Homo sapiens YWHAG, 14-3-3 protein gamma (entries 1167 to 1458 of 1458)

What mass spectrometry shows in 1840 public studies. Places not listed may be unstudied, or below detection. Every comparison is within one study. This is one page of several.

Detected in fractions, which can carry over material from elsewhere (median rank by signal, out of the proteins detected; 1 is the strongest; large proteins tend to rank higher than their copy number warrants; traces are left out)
RL95-2 cells, extracellular vesicles  no. 250 of 1400 (1 study)
red blood cells, membranes  no. 220 of 1100 (1 study)
colorectal cancer cell lines, culture medium  no. 420 of 4100 (1 study)
fibroblasts, mitochondria-enriched membranes  no. 370 of 3100 (1 study)
colorectal cancer organoids, culture medium  no. 410 of 3700 (1 study)
H2228 cells, culture medium  no. 240 of 1300 (1 study)
glioma cells, extracellular vesicles  no. 210 of 980 (1 study)
liver, RIPA-insoluble fraction  no. 270 of 1600 (1 study)
spinal cord, synaptoneurosomes  no. 510 of 5500 (1 study)
Jurkat cells, extracellular vesicles  no. 380 of 3100 (2 studies, 270 to 500)
ARPE-19 cells, early endosomes  no. 350 of 2600 (1 study)
induced pluripotent stem cells, mitochondria-enriched membranes  no. 400 of 3300 (1 study)
SiHa cells, cytoplasm  no. 320 of 2200 (1 study)
brain microvascular endothelial cells, extracellular vesicles (Homo sapiens with Escherichia coli)  no. 250 of 1200 (1 study)
BEAS-2B cells, nucleus  no. 430 of 3600 (1 study)
MM.1S cells, cell surface  no. 390 of 2900 (1 study)
brain, total lysate  no. 240 of 1100 (1 study)
aorta, anion exchange early peak  no. 250 of 1200 (1 study)
H522 cells, culture medium  no. 260 of 1300 (1 study)
MDA-MB-231 cells, culture medium  no. 360 of 2300 (4 studies, 94 to 550)
CD4+ T cells, extracellular vesicles  no. 230 of 1000 (1 study)
rhabdomyosarcoma cells, membranes  no. 500 of 4500 (1 study)
LN-308 cells, culture medium  no. 240 of 1100 (1 study)
brain microvessels, microvessels  no. 310 of 1600 (1 study)
appendix, lysosome-enriched fraction  no. 350 of 2100 (1 study)
blood plasma, extracellular vesicles  no. 240 of 950 (7 studies, 130 to 270)
stem cells from human exfoliated deciduous teeth, culture medium  no. 350 of 2100 (1 study)
HEK293 cells, cytosol  no. 360 of 2200 (2 studies, 67 to 650)
786-O cells, extracellular vesicles  no. 200 of 690 (1 study)
HEK293 cells, nucleus  no. 270 of 1200 (1 study)
cancer-associated fibroblasts, culture medium  no. 500 of 4100 (1 study)
HEK293F cells, nucleus  no. 560 of 5100 (1 study)
AMO-1 cells, cell surface  no. 450 of 3300 (3 studies, 190 to 670)
aorta, anion exchange late peak  no. 270 of 1200 (1 study)
brain microvascular endothelial cells, extracellular vesicles  no. 310 of 1500 (1 study)
K562 cells, mitochondria soluble fraction  no. 380 of 2200 (1 study)
JEG-3 cells, extracellular vesicles  no. 330 of 1600 (1 study)
SU-DHL-5 cells, chromatin  no. 470 of 3400 (1 study)
bone marrow mesenchymal stromal cells, culture medium  no. 360 of 1900 (1 study)
U2OS cells, microtubule-enriched residue  no. 430 of 2800 (1 study)
H1299 cells, nuclear inclusions  no. 480 of 3300 (1 study)
IMR-90 cells, insoluble fraction  no. 710 of 7300 (1 study)
bone marrow, extracellular vesicles  no. 260 of 950 (1 study)
MCF7 cells, nucleus  no. 260 of 980 (1 study)
dental pulp stem cells, culture medium  no. 400 of 2300 (1 study)
MCF7 cells, cytosol  no. 240 of 810 (1 study)
pancreatic cancer cell lines, cell surface  no. 510 of 3600 (1 study)
RPMI 8226 cells, cell surface  no. 460 of 2900 (2 studies, 400 to 510)
HEK293T cells, extracellular vesicles  no. 430 of 2300 (4 studies, 280 to 730)
metastatic melanoma tissue, extracellular vesicles  no. 690 of 6000 (1 study)
MCF-12F cells, mitochondria  no. 400 of 2100 (1 study)
T47D cells, mitochondria  no. 400 of 2100 (1 study)
engineered vascular tissue, ECM-enriched extract (guanidine)  no. 790 of 7800 (1 study)
HUVEC, extracellular matrix deposit  no. 370 of 1700 (1 study)
Brodmann area 39 cortex, sarkosyl-insoluble fraction  no. 310 of 1200 (1 study)
LNCaP cells, extracellular vesicles  no. 560 of 3800 (1 study)
skin, cellular extract  no. 350 of 1500 (1 study)
MIA PaCa-2 cells, membranes  no. 430 of 2300 (1 study)
liver, low-speed pellet  no. 560 of 3600 (1 study)
OMM2.5 cells, extracellular vesicles  no. 380 of 1600 (1 study)
HEK293T cells, culture medium  no. 370 of 1600 (1 study)
MRC-5 cells, membranes  no. 410 of 1800 (2 studies, 99 to 710)
breast adipose tissue, extracellular vesicles  no. 450 of 2300 (1 study)
iPSC-derived astrocytes, culture medium  no. 540 of 3100 (1 study)
Caco-2 cells, extracellular vesicles  no. 400 of 1700 (1 study)
HFFF-TERT fibroblasts, cell surface  no. 420 of 1900 (2 studies, 350 to 490)
AGS cells, extracellular vesicles (Homo sapiens with Helicobacter pylori)  no. 380 of 1600 (1 study)
HCT116 cells, cytoplasm  no. 540 of 3000 (2 studies, 320 to 760)
aorta, whole extract  no. 360 of 1200 (1 study)
HEK293T cells, lysosomes  no. 520 of 2600 (1 study)
16HBE14o- cells, microvesicles  no. 630 of 3800 (1 study)
HEK293 cells, mitochondria  no. 860 of 6900 (3 studies, 520 to 1500)
HCC4018 cells, culture medium  no. 400 of 1500 (1 study)
HEK293F cells, cytosol  no. 580 of 2900 (1 study)
L363 cells, cell surface  no. 590 of 3000 (1 study)
MDA-MB-231 cells, sheddome supernatant  no. 500 of 2100 (1 study)
MCF7 cells, membrane and organelle fraction  no. 470 of 1800 (1 study)
blood plasma, depleted of abundant proteins  no. 560 of 2600 (4 studies, 86 to 860)
myoblasts, membranes  no. 610 of 3000 (1 study)
HL-60 cells, nucleus  no. 480 of 1900 (1 study)
kidney organoids, extracellular matrix  no. 670 of 3500 (1 study)
breast fibroblasts, extracellular vesicles  no. 490 of 1900 (1 study)
retinal pigment epithelium, mitochondria-enriched fraction  no. 740 of 4100 (1 study)
REH cells, cell surface  no. 550 of 2300 (1 study)
virions (Zaire ebolavirus with Homo sapiens)  no. 670 of 3300 (1 study)
C-33 A cells, cytoplasm  no. 560 of 2300 (1 study)
HEK293 cells, soluble fraction  no. 780 of 4300 (1 study)
Huh7 cells, cytoplasm  no. 910 of 5700 (1 study)
MOLM-13 cells, mitochondria  no. 550 of 2100 (1 study)
glioblastoma cells, mitochondria-associated membranes  no. 1000 of 7500 (1 study)
liver, microsomes  no. 750 of 3800 (1 study)
MIHA cells, extracellular vesicles  no. 510 of 1800 (1 study)
KG-1a cells, SMA-resistant membranes  no. 630 of 2700 (1 study)
fetal cortex cerebroids, insoluble extracellular matrix fraction  no. 620 of 2500 (1 study)
HCT116 cells, mitochondria  no. 660 of 2700 (1 study)
SEM cells, cell surface  no. 620 of 2400 (1 study)
HEK293 cells, Sarkosyl-soluble fraction  no. 740 of 3300 (1 study)
SUP-B15 cells, cell surface  no. 630 of 2300 (1 study)
MDA-MB-468 cells, culture medium  no. 640 of 2400 (1 study)
U2OS cells, mitochondrial membranes  no. 790 of 3600 (1 study)
HAP1 cells, mitochondria  no. 700 of 2700 (1 study)
NCI-H358 tumoroids, extracellular matrix extract  no. 680 of 2500 (1 study)
K562 cells, mitochondria  no. 760 of 3100 (1 study)
iPSC-derived cardiac fibroblast matrix, decellularized extracellular matrix  no. 1000 of 5700 (1 study)
Caco-2 cells, membranes  no. 700 of 2600 (1 study)
HEK293T cells, FUS droplets  no. 670 of 2400 (1 study)
SH-SY5Y cells, mitochondria  no. 760 of 3000 (1 study)
HEK293T cells, mitochondria  no. 800 of 2800 (1 study)
U2OS cells, nucleus  no. 890 of 3100 (1 study)
angular gyrus, sarkosyl-insoluble fraction  no. 1400 of 7500 (1 study)
plasma cells, cell surface  no. 1000 of 3500 (1 study)
fibroblasts, organelles (Homo sapiens with Murine respirovirus)  no. 1500 of 6700 (1 study)
foreskin fibroblasts, nucleus  no. 1300 of 4500 (1 study)
fibroblasts, organelles  no. 1600 of 6700 (1 study)
fibroblasts, nucleus (Homo sapiens with Murine respirovirus)  no. 2000 of 6600 (1 study)

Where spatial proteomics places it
cytoplasm  MRC-5 cells, fibroblasts, liver
cytosol  U2OS cells, HFFF2 cells, SGBS adipocytes, SGBS preadipocytes, THP-1 cells, iNeurons, HaCaT cells, CFBE41o- cells, A549 cells

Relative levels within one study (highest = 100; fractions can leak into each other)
SUM185PE cells 100, BT-549 cells 66, MDA-MB-231 cells 58, HCC2157 cells 57, down to MDA-MB-453 cells 44
cortical neurons 100, neural progenitor cells 34, induced pluripotent stem cells 28
HT-29 cells 100, induced pluripotent stem cells 63, RKO cells 43
A-498 cells 100, ACHN cells 78, Caki-2 cells 45, ECRF24 cells 37, down to Caki-1 cells 28
REH cells cell surface 100, SUP-B15 cells cell surface 79, SEM cells cell surface 77, BV-173 cells cell surface 63, down to EBV B lymphoblastoid cells cell surface 23
SET-2 cells 100, PL-21 cells 97, RS4;11 cells 94, NB4 cells 94, down to KG-1a cells 46
SK-MEL-3 cells 100, G-361 cells 75, SH-4 cells 69, A375 cells 58, down to RPMI-7951 cells 42
TT cells 100, SU.86.86 cells 69, COR-L24 cells 54, KYSE-270 cells 42
AsPC-1 cells 100, MIA PaCa-2 cells 69, Hs 766T cells 64, PL45 cells 35
subplate 100, spinal cord 87, cerebellar white matter 79, striatum 78, down to medial ganglionic eminence 32
Caco-2 cells membranes 100, SK-BR-3 cells membranes 36, PNT2 cells membranes 12
fractions of trophectoderm stem cells: extracellular vesicles 100, whole 42, nanovesicles 11
SK-N-AS cells 100, CAL-33 cells 94, Jurkat cells 72, HEK293T cells 44
adipocytes 100, white adipose tissue 74, stromal vascular fraction 18
SNU-387 cells 100, SNU-182 cells 98, PH5CH hepatocytes 61, Hep3B cells 60, down to HuH-6 cells 25
SNU-387 cells 100, SNU-182 cells 98, PH5CH-LTm cells 65, PH5CH cells 61, down to Huh-6 cells 25
SH-SY5Y cells 100, NLF cells 68, NBL-S cells 44
GIN31 cells 100, GIN28 cells 57, GIN8 cells 49, astrocytes 45
KURAMOCHI cells 100, OVSAHO cells 53, NIH:OVCAR-3 cells 52, A2780 cells 50, down to ES-2 cells 26
fractions of neural stem cells: cytosol 100, whole 96, nucleus 42
fractions of DiFi cells: extracellular vesicles 100, heavy extracellular vesicles 14
NOMO-1 cells 100, K562 cells 54, MOLM-16 cells 45
fractions of HEK293T cells: whole 100, microsomes 73, REEP5-positive ER membrane vesicles 54
fractions of aorta: anion exchange early peak 100, anion exchange late peak 56, whole extract 37
fractions of aorta: anion exchange late peak 100, whole extract 60, heparin cation exchange peak 36
fractions of MDA-MB-231 cells: large extracellular vesicles 100, motile vesicles 77, blebbisomes 53, small extracellular vesicles 29

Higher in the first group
human 22Rv1 prostate cancer cells | PeS-9 (4 µM, 48 h) vs DMSO vehicle | 2.6x (n=3)
human A549 cells with doxycycline-induced expression of a V5-tagged protein | interferon alpha (500 U/mL, 16 h) vs untreated, in eGFP-expressing cells | 3.6x (n=3)
high-abundance-protein-depleted serum from adult humans | COVID-19 patients vs healthy controls | 1.5x (n=7)
human Calu-3 cells | SARS-CoV-2 infection (24 h) vs mock | 2.1x (n=3)
engineered cardiac microtissues from human embryonic stem cell-derived cardiomyocytes and fibroblasts | hESC-macrophage engraftment vs no macrophages, day 3 | 1.5x (n=7)
human cerebral organoids derived from stem cells | day 43 vs day 0 of differentiation | 2x (n=4)
human cerebral organoids derived from stem cells | day 70 vs day 0 of differentiation | 3.4x (n=4)
human cerebral organoids derived from stem cells | day 120 vs day 0 of differentiation | 3.4x (n=4)
cortical neurons differentiated from human induced pluripotent stem cells vs neural progenitor cells differentiated from human induced pluripotent stem cells | neurons vs neural progenitor cells | 2.8x (n=6)
10-week cortical organoids differentiated from human induced pluripotent stem cells vs human induced pluripotent stem cells (UCLiOO017-A-1 line) | cortical organoids (IDMA medium) vs undifferentiated iPSCs | 3.9x (n=3)
10-week cortical organoids differentiated from human induced pluripotent stem cells vs human induced pluripotent stem cells (UCLiOO017-A-1 line) | cortical organoids (BrainPhys medium) vs undifferentiated iPSCs | 1.6x (n=3)
human neural stem cells differentiated in culture for 14 days vs human neural stem cells in culture | 14 days of differentiation (PBS) vs undifferentiated | 2.1x (n=3)
adipocytes differentiated in culture from stromal vascular fraction cells of human subcutaneous adipose tissue | rosiglitazone vs solvent control | 2x (n=7)
laser-microdissected epithelial cells from human fallopian tube lesions and high-grade serous carcinoma | invasive carcinoma vs FOXJ1-negative epithelium | 1.6x (n=6)
patient-derived GNS166 glioma stem cells cultured as adherent neural stem cell cultures | 5 µM FRB44 vs untreated | 2.6x (n=4)
human HCC827 lung adenocarcinoma cells | gefitinib-resistant HCC827/GR vs parental HCC827 | 1.7x (n=3)
human HCT116 colorectal cancer cells | CSC-enriched spheroids in serum-free 3D culture vs adherent parental cells in serum-containing medium | 1.5x (n=3)
human HEK293T cells | MG132 vs DMSO in cysteine-free medium | 1.8x (n=4)
lysosomes purified from human HEK293T cells | LYSET knockout vs wild type | 2.6x (n=3)
CD34-positive hematopoietic stem cells from mobilized peripheral blood of healthy donors, expanded in vitro | 14 days on 3D PDMS scaffolds vs day 0 | 2x (n=4)
culture medium of differentiated human HepaRG cells | 10 µM tebufenpyrad (24 h) vs DMSO solvent control | 3.3x (n=3)
human HT-1080 fibrosarcoma cells | elesclomol with CuCl2 vs vehicle (DMSO) | 1.4x (n=3)
human HT-29 colorectal adenocarcinoma cells | 25 µM mitragynine (24 h) vs DMSO vehicle | 1.6x (n=5)
human hTERT RPE-1 retinal pigment epithelial cells | ionizing radiation-induced senescence vs proliferating cells | 1.5x (n=4)
human imBMEP-A immortalized bone marrow erythroid progenitor cells | day 7 vs day 0 of differentiation | 1.9x (n=8)
proliferative early-passage human IMR90 lung fibroblasts | Inflachromene (5 days) vs untreated | 1.6x (n=3)
human hiPSC-derived Ngn2-induced neurons vs human hiPSCs | Ngn2-induced neurons (18 days) vs hiPSCs | 3.4x (n=2)
human iPSC-derived NGN2-induced glutamatergic neurons | differentiation time point 10 vs time point 1 | 2.2x (n=2)
H9 human embryonic stem cells differentiating into induced neurons by NGN2 induction | day 8 vs day 0 of neuronal differentiation | 1.3x (n=2)
H9 human embryonic stem cells differentiating into induced neurons by NGN2 induction | day 10 vs day 0 of neuronal differentiation | 1.7x (n=2)
human iPSC-derived NGN2-induced glial-free excitatory neurons (igNeurons) differentiated from iPSCs | 9 days of differentiation vs undifferentiated iPSCs | 4x (n=3)
human iPSC-derived NGN2-induced glial-free excitatory neurons (igNeurons) differentiated from iPSCs | day 40 neurons vs undifferentiated iPSCs | 5.9x (n=3)
human iPSC-derived cells carrying doxycycline-inducible NGN2, cultured feeder-free | day 7 of neuronal induction vs undifferentiated iPSCs | 3.7x (n=3)
human iPSC-derived cells carrying doxycycline-inducible NGN2, cultured feeder-free | day 14 of neuronal induction vs undifferentiated iPSCs | 3.4x (n=3)
human KOLF2.1J iPSCs differentiated into neurons in culture | day 7 of neuronal differentiation vs undifferentiated iPSCs | 7.3x (n=5)
human KOLF2.1J iPSCs differentiated into neurons in culture | day 10 of neuronal differentiation vs undifferentiated iPSCs | 20x (n=5)
human KOLF2.1J iPSCs differentiated into neurons in culture | day 14 of neuronal differentiation vs undifferentiated iPSCs | 18x (n=5)
human KOLF2.1J iPSCs differentiated into neurons in culture | day 21 of neuronal differentiation vs undifferentiated iPSCs | 16x (n=5)
human KOLF2.1J iPSCs differentiated into neurons in culture | day 28 of neuronal differentiation vs undifferentiated iPSCs | 22x (n=5)
human NGN3-inducible iPSC-derived neurons (NGN3m line) differentiated in culture | day 5 vs day 0 of doxycycline-induced NGN3 differentiation | 1.8x (n=3)
human jejunal enteroids derived from adult stem cells | apical-out suspension culture vs Matrigel culture, both in differentiation medium for 6 days | 1.7x (n=4)
immortalized human KM155C25 skeletal muscle satellite cells | differentiation day 3 (72 h) vs proliferating myoblasts (day -1) | 1.4x (n=3)
immortalized human KM155C25 skeletal muscle satellite cells | differentiation day 4 (96 h) vs proliferating myoblasts (day -1) | 1.6x (n=3)
RIPA-soluble protein fraction of human liver tissue | severe alcohol-related hepatitis vs healthy liver | 1.5x (n=11)
human LUHMES cells differentiated towards neurons in culture | day 15 of differentiation vs day 0, wild type | 3.3x (n=3)
human MDA-MB-231 breast cancer cells | palbociclib (7 days) vs DMSO, in serum-containing medium | 1.5x (n=2)
human MDA-MB-231 breast cancer cells | palbociclib (7 days) vs DMSO, serum-free medium for the last 24 h | 1.5x (n=3)
serum-free culture medium of human MDA-MB-231 breast cancer cells | palbociclib (7 days) vs DMSO | 1.5x (n=3)
human iPSC-derived patterned motor neurons | differentiation time point 10 vs time point 1 | 2x (n=2)
primary human myotubes differentiated in culture from skeletal muscle myoblasts in serum-free medium | day 10 vs day 1 of differentiation, without IGF1 | 1.7x (n=4)
primary human myotubes differentiated in culture from skeletal muscle myoblasts in serum-free medium | day 10 vs day 1 of differentiation, with IGF1 | 2.4x (n=4)
iPSC-derived neural stem cells from human donors | 3D neurosphere culture vs 2D monolayer culture | 1.7x (n=5)
formalin-fixed paraffin-embedded pancreas tissue from people | acinar cell carcinoma vs normal | 1.7x (n=9)
human PC-3 prostate cancer cells | long-term zinc treatment vs untreated | 1.6x (n=3)
human RD embryonal rhabdomyosarcoma cells | STAU1 knockdown vs control | 1.7x (n=3)
postoperative abdominal drain fluid from patients after pancreatic surgery | postoperative leakage vs no leakage, day 1 after surgery | 1.5x (n=14)
postoperative abdominal drain fluid from patients after pancreatic surgery | postoperative leakage vs no leakage, day 3 after surgery | 1.5x (n=14)
in vitro stimulated primary human T cells | chronic vs acute stimulation at day 8 | 1.5x (n=3)
human THP-1 cells | Semliki Forest virus infection vs mock | 1.9x (n=4)
chromatin fraction of human U2OS cells | H2O2 (60 min) vs untreated | 1.6x (n=4)

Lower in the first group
angular gyrus of human brain, sarkosyl-insoluble fraction | Alzheimer's disease vs age-matched controls | 1.9x (n=44)
serum from human adults depleted of abundant proteins | 4 months after COVID-19 vs acute phase | 2.4x (n=16)
surgically resected breast tissue from patients with triple-negative breast cancer | triple-negative breast tumor vs matched adjacent non-tumor tissue | 1.7x (n=9)
cerebral organoids (35-40 days in vitro) differentiated from human induced pluripotent stem cells | schizophrenia patient-derived vs healthy control-derived | 1.3x (n=8)
conditioned basal media from primary human coronary artery smooth muscle cells | wild-type anastellin (30 µM, 24 h) vs untreated | 6.5x (n=3)
human neocortex-derived neuroepithelial stem cell cultures | 30 days of differentiation vs undifferentiated stem cells | 1.8x (n=3)
frontal cortex tissue homogenates from human donors | Alzheimer's disease (Braak 4-6) vs non-demented controls (Braak 0-3) | 2.3x (n=30)
frontal cortex tissue homogenates from human donors | cerebral amyloid angiopathy vs non-demented controls (Braak 0-3) | 2.1x (n=5)
human HFFF-TERT fibroblasts | MG132 (from 2 h after infection) vs no MG132, in vaccinia virus infection at 12 h | 1.3x (n=3)
human HMC3 microglial cells | Torin2 (24 h) vs DMSO | 1.5x (n=3)
polysomes isolated from human Huh7 cells | poliovirus (3 h) vs mock | 2.3x (n=3)
polysomes isolated from human Huh7 cells | poliovirus (4 h) vs mock | 2.4x (n=3)
small extracellular vesicles from the supernatant of human iPSC-derived astrocytes | JC polyomavirus infection (day 14) vs mock infection | 1.7x (n=4)
small extracellular vesicles from the supernatant of human iPSC-derived astrocytes | JC polyomavirus infection (day 21) vs mock infection | 1.8x (n=4)
small extracellular vesicles from the supernatant of human iPSC-derived astrocytes | JC polyomavirus infection (day 28) vs mock infection | 1.7x (n=4)
human Ff-I01 iPSCs differentiated into hepatocyte-like cells in 2D culture | day 7 of differentiation vs day 0 iPSCs | 2x (n=3)
human Ff-I01 iPSCs differentiated into hepatocyte-like cells in 2D culture | day 9 of differentiation vs day 0 iPSCs | 1.6x (n=3)
human Ff-I01 iPSCs differentiated into hepatocyte-like cells in 2D culture | day 11 of differentiation vs day 0 iPSCs | 2x (n=3)
human Ff-I01 iPSCs differentiated into hepatocyte-like cells in 2D culture | day 13 of differentiation vs day 0 iPSCs | 2.4x (n=3); this study has 2 more such comparisons
surgically resected lung tissue from lung adenocarcinoma patients | lung adenocarcinoma vs matched adjacent normal lung | 2x (n=22)
membrane proteins from human lung adenocarcinoma cell lines | CL1-5 cell line vs CL1-0 cell line | 1.8x (n=3)
erythrocyte membrane vesicles extruded from ghosts of human donor erythrocytes | blood frozen at -80 °C for 21 days vs fresh, extruded vesicles | 3.1x (n=3)
human ReNcell neural stem cells differentiated into neurons | day 18 vs day 0 of neuronal induction, 3D culture | 1.6x (n=2)
human SH-SY5Y neuroblastoma cells infected with Trypanosoma cruzi | ST8Sia2 siRNA silencing vs transfection reagent alone, both infected with T. cruzi | 1.6x (n=3)
human SW620 colorectal adenocarcinoma cells vs human SW480 colorectal adenocarcinoma cells | SW620 vs SW480 cells | 1.4x (n=3)
tear fluid collected on Schirmer strips from human adults | Sjögren's syndrome dry eye vs healthy subjects | 2x (n=6)
human wild-type THP-1 cells | PMA (24 h) vs untreated | 2.1x (n=4)
human U-2 OS osteosarcoma cells | CPSF6 knockdown vs non-silencing control, both at 32 °C | 1.6x (n=4)
tissue-engineered human veins | reconditioning with whole blood vs decellularized | 1.5x (n=15)
human WPMY-1 prostate stromal cells | miR-141 overexpression vs scrambled control | 2.3x (n=3)

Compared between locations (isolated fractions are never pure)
Homo sapiens | embryonal carcinoma cells vs foreskin fibroblasts | 1.8x higher (n=3)
Homo sapiens extracellular vesicles | adipocyte-fraction EVs vs stromal vascular fraction EVs | 1.6x lower (n=11)
Homo sapiens | primary adipocytes vs stromal vascular fraction | 5.2x higher (n=7)
guanidine-HCl extracts of thoracic aortic aneurysm tissue from patients | anion exchange early peak vs protein extract | 2.7x higher (n=3)
Homo sapiens ascites | EV-rich SEC fraction vs bulk protein SEC fraction | 7x higher (n=12)
extracellular vesicles isolated by density gradient from postmortem brain tissue of individuals with Alzheimer's disease | density fraction 4 (endo-lysosomal-enriched EVs) vs fraction 1 (plasma membrane-enriched EVs) | 2.2x higher (n=8)
extracellular vesicles isolated by density gradient from postmortem brain tissue of individuals with Alzheimer's disease | density fraction 8 vs fraction 1 | 2x higher (n=5)
Homo sapiens cardiac progenitor cells extracellular vesicles | P1 subpopulation vs unfractionated bulk sEVs | 2.1x higher (n=4)
small extracellular vesicles from human cardiac progenitor cell cultures, SEC-separated | P1 vs P2 subpopulation | 3.2x higher (n=4)
small extracellular vesicles from human cardiac progenitor cell cultures, SEC-separated | P3 vs P2 subpopulation | 1.9x higher (n=4)
Homo sapiens CD4+ T cells | nucleus vs cytosol, resting cells | 4.1x lower (n=3)
Homo sapiens CD4+ T cells | membrane/organelle fraction vs cytosol, resting cells | 2.8x lower (n=3)
Homo sapiens | artery vs adjacent parenchyma, non-demented control | 2.5x lower (n=4)
FACS-sorted cells from human cerebral organoids carrying a DCX-YFP reporter | DCX-YFP high vs DCX-YFP negative cells, time point 1 | 2.6x higher (n=3)
FACS-sorted cells from human cerebral organoids carrying a DCX-YFP reporter | DCX-YFP positive vs negative cells, time point 2 | 3.3x higher (n=3)
microdissected layers of human developing neocortex | cortical plate vs ventricular zone | 3.7x higher (n=4, technical repeats)
Homo sapiens cultured cells | nucleus vs cytoplasm in mock-infected cells | 2.1x lower (n=4)
conditioned medium of human DiFi colorectal cancer cells | supermeres vs extracellular vesicle pellet, 2D culture | 2.3x higher (n=3)
conditioned medium of human DiFi colorectal cancer cells grown in a 3D hollow-fiber bioreactor | non-vesicular fraction vs small EVs | quantified only in Small EVs (n=4)
laser-capture microdissected formalin-fixed lung tissue from humans | fibroblastic foci vs IPF alveoli | 1.5x lower (n=12)
Homo sapiens foreskin fibroblasts | nuclear vs cytoplasmic fraction, mock-infected | 5.1x lower (n=3)
Homo sapiens plasma membrane | HBMEC/ciB vs hCMEC/D3 plasma membrane | 1.6x higher (n=3)
Homo sapiens HEK293F cells | nuclear fraction vs cytoplasmic fraction | 2.6x lower (n=4)
human HEK293T cells expressing cleavable epitope-tagged REEP5 | microsomes vs cell lysate | 1.4x lower (n=3)
Homo sapiens | HepG2 cells vs PH5CH hepatocytes | 1.6x lower (n=3)
Homo sapiens | HLE cells vs PH5CH hepatocytes | 2.2x lower (n=3)
Homo sapiens | HT-29 cells vs iPSCs | 1.6x higher (n=3)
Homo sapiens iPSC-derived cortical neurons | neurites vs somata, wild-type ZNF804A | 1.6x higher (n=5)
extracellular vesicles from conditioned medium of human Jurkat cells | 100,000 g pellet vs 10,000 g pellet | 1.8x higher (n=3)
Homo sapiens | KURAMOCHI vs OVSAHO cells | 1.7x higher (n=6)
Homo sapiens | KURAMOCHI vs NIHOVCAR3 cells | 1.8x higher (n=6)
Homo sapiens | KURAMOCHI vs CAOV3 cells | 2.1x higher (n=6)
extracellular vesicles from human MDA-MB-231 breast cancer cells | MoVes vs small EVs | 2.7x higher (n=3)
Homo sapiens | monocytes vs CD8+ T cells | 2.5x higher (n=4)
serum-free conditioned medium of human MRC5 lung fibroblasts | extracellular vesicle fraction vs soluble factor fraction | 3.5x lower (n=5)
human neural stem cells | nucleus vs whole cell input | 2x lower (n=4)
human neural stem cells | nucleus vs cytosol | 2.2x lower (n=4)
Homo sapiens | PC3 vs 22RV1 cells, both vehicle controls in full medium | 1.5x lower (n=2)
Homo sapiens | RKO cells vs iPSCs | 1.4x lower (n=3)
Homo sapiens | SCC-25 cells vs HSC-6 cells | 2.7x higher (n=3)
human SW480 colorectal cancer cells | small extracellular vesicles vs cell lysate | 4.2x higher (n=3)
human SW480 colorectal cancer cells | large extracellular vesicles vs cell lysate | 4x higher (n=3)
human SW480 colorectal cancer cells | small membrane-bound remnants vs cell lysate | 1.7x higher (n=3)
human SW620 colorectal cancer cells | small extracellular vesicles vs cell lysate | 3.5x higher (n=3)
human SW620 colorectal cancer cells | large extracellular vesicles vs cell lysate | 3.6x higher (n=3)
human SW620 colorectal cancer cells | small membrane-bound remnants vs cell lysate | 1.8x higher (n=3)
Homo sapiens trophectoderm stem cells | extruded nanovesicles vs whole cell lysate | 4.6x lower (n=5)
Homo sapiens trophectoderm stem cells | extracellular vesicles vs whole cell lysate | 2.5x higher (n=6)
Homo sapiens | whole adipose tissue vs stromal vascular fraction | 4.2x higher (n=7)

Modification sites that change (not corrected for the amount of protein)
K77 acetylation (P61981): human HAP1 cells | HDAC3 knockout with catalytically inactive HDAC3 vs wild type | 1.4x lower (n=3)
S215 phosphorylation (P61981): human HCT116 cells | Salmonella infection (30 min) vs uninfected | 3.6x higher (n=3)
S215 phosphorylation (P61981): human HCT116 cells | Salmonella infection (2 h) vs uninfected | 3.6x higher (n=3)
S71 phosphorylation (P61981): human MIA PaCa-2 pancreatic cancer cells | MRTX1257 (24 h) vs DMSO | 1.7x higher (n=4)
S71 phosphorylation (P61981): human PANC-1 pancreatic carcinoma cells | vvDD-IL2 vaccinia virus infection vs mock | 1.5x lower (n=4)
T70 phosphorylation (P61981): human BT-474 cells | 10% serum (10 min) vs untreated | 11x higher (n=4)
T70 phosphorylation (P61981): human MIA PaCa-2 pancreatic cancer cells | MRTX1257 (24 h) vs DMSO | 1.9x higher (n=4)
T70 phosphorylation (P61981): human pluripotent stem cells differentiating into cerebral organoids | 4 days vs 0 min of differentiation | 2.4x higher (n=4)
T70 phosphorylation (P61981): human pluripotent stem cells differentiating into cerebral organoids | 8 days vs 0 min of differentiation | 2x higher (n=4)
Y216 phosphotyrosine (P61981): orthotopic xenograft tumours of human HPAF-II pancreatic cancer cells in NSG mice | ETC-159 (56 h) vs vehicle | 3.4x higher (n=5)